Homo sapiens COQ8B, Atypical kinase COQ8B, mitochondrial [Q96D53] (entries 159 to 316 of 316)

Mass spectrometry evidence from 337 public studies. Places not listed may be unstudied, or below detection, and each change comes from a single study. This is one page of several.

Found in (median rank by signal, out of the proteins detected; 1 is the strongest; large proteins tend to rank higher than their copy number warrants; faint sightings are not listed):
* leukemic stem/progenitor cells — rank 4800 of 7800 (1 study)
* ovarian tumor — rank 4900 of 8100 (2 studies, 4900 to 5000)
* transplanted colon organoids — rank 4500 of 6700 (1 study)
* 1BR3-hTERT cells — rank 4700 of 7400 (1 study)
* GSC456 glioblastoma stem cells — rank 4600 of 7000 (1 study)
* mesenchymal stem cells — rank 4500 of 6800 (1 study)
* LNCaP AI cells — rank 4500 of 6700 (1 study)
* GAMG cells — rank 4500 of 6600 (1 study)
* KBM-7 cells — rank 4800 of 7500 (1 study)
* BT-549 cells — rank 4800 of 7500 (1 study)
* NALM-6 cells — rank 5000 of 8100 (1 study)
* MDA-MB-231 cells — rank 5400 of 9400 (1 study)
* renal proximal tubular epithelial cells — rank 4800 of 7500 (1 study)
* hTERT RPE-1 cells — rank 4700 of 7100 (1 study)
* SH-SY5Y cells — rank 5400 of 9400 (5 studies, 3600 to 6000)
* breast tumor — rank 4700 of 6700 (1 study)
* iPSC-derived cardiac cells — rank 4700 of 6800 (1 study)
* HFFF2 cells — rank 4700 of 6700 (1 study)
* GP2d cells — rank 4700 of 6700 (1 study)
* neural stem cells — rank 5300 of 8400 (2 studies, 4600 to 6000)
* HMC3 cells — rank 5200 of 8200 (1 study)
* DLD-1 cells — rank 5600 of 9300 (2 studies, 5400 to 5800)
* MD55A3 cells — rank 5100 of 7700 (1 study)
* EBC-1 cells — rank 4900 of 7100 (1 study)
* K562 cells — rank 5300 of 8100 (3 studies, 4400 to 5600)
* osteosarcoma cells — rank 5000 of 7100 (1 study)
* BE(2)-C cells — rank 5100 of 7400 (1 study)
* RC-K8 cells — rank 5300 of 7800 (1 study)
* SK-MEL-147 cells — rank 5300 of 8000 (1 study)
* melanoma cells — rank 5200 of 7400 (1 study)
* lung — rank 5900 of 9800 (2 studies, 4900 to 6900)
* iPSC-derived neurons — rank 5400 of 8200 (2 studies, 5100 to 5700)
* 293T cells — rank 5200 of 7600 (1 study)
* HT-1080 cells — rank 5700 of 8900 (1 study)
* SK-MEL-2 cells — rank 5500 of 8000 (1 study)
* SNU-C5 cells — rank 5500 of 8000 (1 study)
* SNU-C5 cells (Homo sapiens with Escherichia coli) — rank 5900 of 9100 (1 study)
* SEM cells — rank 5700 of 8100 (1 study)
* PC-3 cells — rank 6000 of 9000 (1 study)
* NCI-H929 cells — rank 5900 of 8500 (1 study)

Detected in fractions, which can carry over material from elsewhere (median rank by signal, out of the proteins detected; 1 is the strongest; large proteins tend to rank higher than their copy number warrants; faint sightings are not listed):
* U2OS cells, mitochondria — rank 500 of 2100 (1 study)
* U2OS cells, mitochondrial membranes — rank 970 of 3600 (1 study)
* K562 cells, mitochondria — rank 930 of 3100 (1 study)
* HEK293 cells, mitochondria — rank 1600 of 6900 (3 studies, 530 to 1800)
* glioblastoma cells, mitochondria-associated membranes — rank 2100 of 7500 (1 study)

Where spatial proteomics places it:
* mitochondrion — U2OS cells, NCI-H1568 cells, NCI-H1975 cells, NCI-H2009 cells, Flp-In 293 cells, MRC-5 cells, HFFF2 cells, fibroblasts, liver, HEK293 cells, THP-1 cells, CFBE41o- cells, A549 cells

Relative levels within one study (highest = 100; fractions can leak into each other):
* HCC70 cells 100, SK-BR-3 cells 89, MCF7 cells 82, LCC2 cells 67, down to BT-549 cells 49
* MDA-MB-453 cells 100, SUM185PE cells 100, MDA-MB-468 cells 91, HCC2157 cells 67, down to MDA-MB-231 cells 44
* COG-LL-402h cells 100, TALL-104 cells 98, MHH-CALL-2 cells 93, NALM-16 cells 89, down to MOLT-4 cells 33
* SU.86.86 cells 100, TT cells 16, KYSE-270 cells 10, COR-L24 cells 7
* U2OS cells 100, HEK293T cells 38, HCT116 cells 36, RPE1 cells 28
* HLF cells 100, PLC/PRF/5 cells 95, SNU-182 cells 84, HLE cells 68, down to Huh7 cells 5
* HLF cells 100, PLC/PRF/5 cells 96, SNU-182 cells 84, HLE cells 69, down to Huh7 cells 5
* KURAMOCHI cells 100, A2780 cells 53, NIH:OVCAR-3 cells 35, IGROV1 cells 32, down to SK-OV-3 cells 21

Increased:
* human 1BR3-hTERT immortalized fibroblasts; 6 Gy irradiation (48 h) vs untreated, in PBRM1 knockout cells: 1.4× (n=2)
* human A431 epidermoid carcinoma cells; gefitinib (48 h) vs untreated, both with control siRNA: 1.3× (n=3)
* human A549 lung adenocarcinoma cells; dexamethasone (1 µM, 48 h) vs untreated: 2.2× (n=4)
* primary human brain astrocytes cultured from healthy cortical tissue; HIV-1 and SARS-CoV-2 co-infection vs mock: 1.4× (n=3)
* primary B cells isolated from human peripheral blood and cultured; EBV infection (4 days) vs uninfected: 1.3× (n=3)
* primary B cells isolated from human peripheral blood and cultured; EBV infection (7 days) vs uninfected: 1.4× (n=3)
* primary B cells isolated from human peripheral blood and cultured; EBV infection (14 days) vs uninfected: 1.6× (n=3)
* primary B cells isolated from human peripheral blood and cultured; EBV infection (28 days) vs uninfected: 1.6× (n=3)
* embryoid bodies differentiated from human HS980 embryonic stem cells vs human HS980 embryonic stem cells; embryoid body differentiation vs undifferentiated stem cells: 1.4× (n=3)
* human EW-22 Ewing sarcoma cells with doxycycline-inducible EWSR1-FLI1 shRNA; doxycycline-induced EWSR1-FLI1 knockdown vs untreated: 3.6× (n=3)
* human HL-60 acute myeloid leukemia cells; venetoclax-azacitidine resistant subline vs parental: 1.7× (n=4)
* human HMC3 microglial cells; Torin2 (24 h) vs DMSO: 1.9× (n=3)
* human iPSC-derived cardiomyocytes; day 60 vs day 5 of maturation, cTnC D65A mutant: 2.4× (n=3)
* immortalized human KM155C25 skeletal muscle satellite cells; differentiation day 3 (72 h) vs proliferating myoblasts (day -1): 1.5× (n=3)
* immortalized human KM155C25 skeletal muscle satellite cells; differentiation day 4 (96 h) vs proliferating myoblasts (day -1): 1.6× (n=3)
* human NCI-H1944 lung adenocarcinoma cells; IFN-γ (24 h) vs no IFN-γ, both with negative control siRNA: 1.3× (n=3)
* human NCI-H1944 lung adenocarcinoma cells; IFN-γ (48 h) vs no IFN-γ, both with negative control siRNA: 1.3× (n=3)
* human NCI-H1944 lung adenocarcinoma cells; IFN-γ (24 h) vs no IFN-γ, both with PTP4A1 siRNA: 1.4× (n=3)
* human NCI-H1944 lung adenocarcinoma cells; IFN-γ (48 h) vs no IFN-γ, both with PTP4A1 siRNA: 1.3× (n=3)
* human OCI-Ly8 diffuse large B cell lymphoma cells; DOT1L inhibitor plus EZH2 inhibitor vs DMSO: 1.7× (n=4)
* human PANC-1 pancreatic cancer cells; PRLX-93936 (500 nM, 10 h) vs DMSO: 1.7× (n=3)
* human PaTu-8902 pancreatic cancer cells; 500 nM brequinar (7 days) vs DMSO: 1.3× (n=3)
* PMA-differentiated human THP-1 macrophages vs human THP-1 cells; PMA-differentiated M0 macrophages vs undifferentiated THP-1 monocytes: 1.5× (n=3)
* chromatin fraction of human U2OS cells; H2O2 (60 min) vs untreated: 1.8× (n=4)

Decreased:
* human 22Rv1 prostate cancer cells vs human RWPE-1 benign prostate epithelial cells; 22Rv1 prostate cancer cells vs benign RWPE-1 cells, both in MEM: 1.6× (n=3)
* human A375 melanoma cells; auranofin vs untreated control: 1.8× (n=3)
* human A375 melanoma cells; riboflavin-deficient vs 1 µM riboflavin medium, 96 h: 1.7× (n=5)
* human A375 melanoma cells; riboflavin-deficient vs 1 µM riboflavin medium, 144 h: 2× (n=5)
* BRAF-inhibitor-resistant human A375R melanoma cells selected with PLX4032; CR-1-31-B (10 nM, 36 h) vs DMSO: 2.4× (n=4)
* differentiated polarized monolayers of human ARPE-19 cells; LPS (24 h) vs untreated: 1.6× (n=3)
* human cerebral organoids derived from stem cells; day 120 vs day 0 of differentiation: 1.9× (n=4)
* human cultured cells; cysteine vs untreated: 1.6× (n=3)
* FACS-sorted erythroid cells from in vitro differentiation of human CD34+ hematopoietic stem and progenitor cells; polychromatophilic stage vs late basophilic stage: 2.4× (n=4)
* mitochondria isolated from human HEK293 cells; YME1L siRNA vs control siRNA, in Tim8b knockout: 1.5× (n=3)
* human HEK293 cells; alternative oxidase expression vs none, in COX4I1/COX4I2 knockout cells: 10× (n=3, technical repeats)
* human HEK293 cells; COX6B1 knockout vs wild type: 1.8× (n=3)
* human HEK293 cells; AOX expression in COX6B1 knockout vs COX6B1 knockout: 1.8× (n=3)
* human HEK293 cells; ATP5F1B knockout vs wild type: 1.9× (n=3)
* human HEK293 cells; SDHA knockout vs control: 1.5× (n=3)
* human HEK293 wild-type cells; hypoxia (1% O2, 1 week) vs normoxia (21% O2): 1.8× (n=3)
* human HEK cells with inducible His-tagged SPG7; doxycycline-induced SPG7 E409Q vs uninduced (DMSO): 3.2× (n=5)
* human HEK293T cells; chronic heat stress 39 °C for 1 day vs 37 °C, wild type: 1.7× (n=3)
* human HEK293T cells; chronic heat stress 39 °C for 1 day vs 37 °C, Hsp90β knockout: 1.8× (n=3)
* CD34-positive hematopoietic stem cells from mobilized peripheral blood of healthy donors, expanded in vitro; 14 days on 3D PDMS scaffolds vs day 0: 2.6× (n=4)
* human HT-1080 fibrosarcoma cells; elesclomol with CuCl2 vs vehicle (DMSO): 2.2× (n=3)
* human HT-1080 cells; NCGC-6782 (1 µM, 24 h) vs DMSO: 2.7× (n=4)
* proliferative early-passage human IMR90 lung fibroblasts; hydrogen peroxide (2 h, lysed 24 h later) vs untreated: 2.2× (n=3)
* H9 human embryonic stem cells differentiating into induced neurons by NGN2 induction; day 8 vs day 0 of neuronal differentiation: 1.3× (n=2)
* H9 human embryonic stem cells differentiating into induced neurons by NGN2 induction; day 12 vs day 0 of neuronal differentiation: 1.6× (n=2)
* human iPSC-derived endothelial cells vs human induced pluripotent stem cells; iPSC-derived endothelial cells (day 21) vs undifferentiated iPSCs: 2.4× (n=3)
* human KOLF2.1J iPSCs differentiated into neurons in culture; day 10 of neuronal differentiation vs undifferentiated iPSCs: 1.6× (n=5)
* human KOLF2.1J iPSCs differentiated into neurons in culture; day 14 of neuronal differentiation vs undifferentiated iPSCs: 2.3× (n=5)
* human KOLF2.1J iPSCs differentiated into neurons in culture; day 21 of neuronal differentiation vs undifferentiated iPSCs: 2.8× (n=5)
* human Ff-I01 iPSCs differentiated into hepatocyte-like cells in 2D culture; day 21 of differentiation vs day 0 iPSCs: 1.7× (n=3)
* human K029A melanoma cells; chronic BRAF-inhibitor resistant vs parental, both DMSO-treated: 1.6× (n=3)
* human LNCaP prostate cancer cells vs human RWPE-1 benign prostate epithelial cells; LNCaP prostate cancer cells vs benign RWPE-1 cells, both in MEM: 2.6× (n=3)
* human LNCaP cells; compound T (48 h) vs DMSO: 3× (n=3)
* human MDA-MB-231 triple-negative breast cancer cells; TR-57 (150 nM, 48 h) vs DMSO vehicle: quantified only in DMSO control (n=11)
* human PC3 prostate cancer cells vs human RWPE-1 benign prostate epithelial cells; PC3 prostate cancer cells vs benign RWPE-1 cells, both in MEM: 3.8× (n=3)
* human PC3 cells; compound T (48 h) vs DMSO: 3.9× (n=3)
* primary human hepatocytes in culture; diclofenac (6 h) vs untreated: 2.4× (n=3)
* primary human hepatocytes in culture; interleukin-6 plus diclofenac vs interleukin-6 alone (6 h): 2.1× (n=3)
* human PSN1 pancreatic cancer cells; JNJ-64619178 plus indisulam (96 h) vs DMSO: 1.8× (n=8)
* human ReNcell neural stem cells differentiated into neurons; day 8 vs day 0 of neuronal induction, 3D culture: 1.3× (n=2)
* human ReNcell neural stem cells differentiated into neurons; day 18 vs day 0 of neuronal induction, 3D culture: 1.4× (n=2)
* human RPE1 cells arrested in G1 with palbociclib; palbociclib alone (enlarged) vs palbociclib plus Torin1 for 6 days: 1.6× (n=3)
* human RPE1 cells arrested in G1 with palbociclib; enlarged cells vs contact-inhibited cells, both in palbociclib for 6 days: 1.7× (n=3)
* in vitro differentiated human SGBS adipocytes; 10 µM TBBPA vs DMSO (8 days): 2.6× (n=4)
* human SH-SY5Y neuroblastoma cells; differentiated vs undifferentiated, wild type: 2.1× (n=3)
* human SKOV3-IP1 ovarian cancer cells; 500 nM decitabine vs untreated: 3.5× (n=3)
* human pluripotent stem cells differentiating into cerebral organoids; 8 days vs 0 min of differentiation: 1.4× (n=4)
* human SW620 colorectal adenocarcinoma cells vs human SW480 colorectal adenocarcinoma cells; SW620 vs SW480 cells: 1.5× (n=3)
* human U251 glioblastoma cells under continuous temozolomide treatment; temozolomide for 6 days vs untreated: 2.5× (n=5)
* human U251 glioblastoma cells under continuous temozolomide treatment; temozolomide for 10 days vs untreated: 1.7× (n=5)
* human U251 glioblastoma cells under continuous temozolomide treatment; temozolomide for 21 days vs untreated: 1.5× (n=5)
* human U-2 OS osteosarcoma cells; 32 °C vs 37 °C in non-silencing control cells: 1.6× (n=4)
* human U-2 OS osteosarcoma cells; 32 °C vs 37 °C in CPSF6 knockdown cells: 1.8× (n=4)
* human U2OS cells; EL133 vs DMSO: 3.5× (n=4)
* human U2OS cells; EL133 vs Bardoxolone: 2.6× (n=4)
* human U937 promonocytic cells; DON vs untreated: 1.4× (n=3)
* human U937 promonocytic cells; DON plus prostratin vs untreated: 1.6× (n=3)

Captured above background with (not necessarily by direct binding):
* anti-V5 pull-downs from human A549 cells expressing doxycycline-induced V5-tagged proteins; V5-FFAR2 pull-down vs V5-EGFP pull-down, both after IFNα: quantified only in FFAR2 IFN (n=3)
* anti-FLAG pull-downs from human BT-12 atypical teratoid rhabdoid tumor cells; 3xFLAG-AMBRA1 pull-down vs 3xFLAG alone: 10× (n=5)
* anti-FLAG pull-downs from human BT-12 atypical teratoid rhabdoid tumor cells; 3xFLAG-AMBRA1 pull-down vs 3xFLAG alone, both with pevonedistat: 3.1× (n=5)
* anti-FLAG pull-downs from human BT-16 atypical teratoid rhabdoid tumor cells; 3xFLAG-AMBRA1 pull-down vs 3xFLAG alone, both with pevonedistat: 5× (n=5)
* StcE E447D mucin pull-downs from human Capan-2 pancreatic cancer cell lysate vs human Capan-2 pancreatic cancer cell lysate; StcE E447D pull-down vs unenriched lysate: 67× (n=3)
* anti-FLAG pull-downs from human CHLA-06 atypical teratoid rhabdoid tumor cells; 3xFLAG-AMBRA1 pull-down vs 3xFLAG alone, both with pevonedistat: 2.6× (n=5)
* anti-FLAG pull-downs from human CHLA-266 atypical teratoid rhabdoid tumor cells; 3xFLAG-AMBRA1 pull-down vs 3xFLAG alone, both with pevonedistat: 6.8× (n=5)
* anti-GFP pull-downs from human ERCC1-deficient cells expressing GFP constructs; GFP-ERCC1 R156W pull-down vs GFP alone, after UV: quantified only in R156W UV (n=4)
* RNA pull-downs from nuclear extract of human cultured cells; AMANZI G RNA pull-down vs sense control RNA pull-down: quantified only in AMANZI G (n=3)
* neutravidin pull-downs of clicked probe-labeled proteins from human epithelial cancer cells; x-alk-IAA probe with UV vs DMSO vehicle: quantified only in x-alk-IAA UV (n=4)
* neutravidin pull-downs of clicked probe-labeled proteins from human epithelial cancer cells; x-alk-IAA probe with UV vs without UV: quantified only in x-alk-IAA UV (n=4)
* streptavidin pull-downs of biotinylated proteins from mitochondria of human HEK293 Flp-In T-REx cells expressing BirA* fusions; GTPBP8-BirA* vs mitochondrial targeting sequence-BirA* control: 3.1× (n=3)
* Strep-Tactin pull-downs from human HEK293 Jump-In cells expressing Strep-HA tagged bait; SLC6A8 wild-type pull-down vs GFP alone: quantified only in SLC6A8 WT (n=2)
* streptavidin pull-downs of biotin-labelled proteins from human HEK293 cells expressing mitochondrial matrix-targeted APEX2; MTS-APEX2 labelling pull-down vs negative control: quantified only in MTS-APEX2 (n=3)
* antibody-guided proximity-labeling pull-downs from human HEK293T cells; anti-SSBP1 antibody vs control IgG: quantified only in SSBP1 antibody (n=3)
* anti-FLAG pull-downs from mitochondria of human HEK293T cells; TOMM22-FLAG pull-down vs empty vector pull-down: 2.7× (n=4)
* XO44 probe pull-downs from human MV4-11 cells; 1 µM XO44 probe vs no probe (DMSO only): quantified only in Probe only (n=2)

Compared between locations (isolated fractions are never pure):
* Homo sapiens CD4+ T cells; membrane/organelle fraction vs cytosol, resting cells: 3.7× higher (n=3)
* Homo sapiens; HLE cells vs PH5CH hepatocytes: 3× higher (n=3)
* Homo sapiens; KURAMOCHI vs OVSAHO cells: 4.4× higher (n=6)
* Homo sapiens; KURAMOCHI vs NIHOVCAR3 cells: 2.9× higher (n=6)
* Homo sapiens; KURAMOCHI vs CAOV3 cells: 3.2× higher (n=6)
* Homo sapiens; RKO cells vs iPSCs: 1.6× lower (n=3)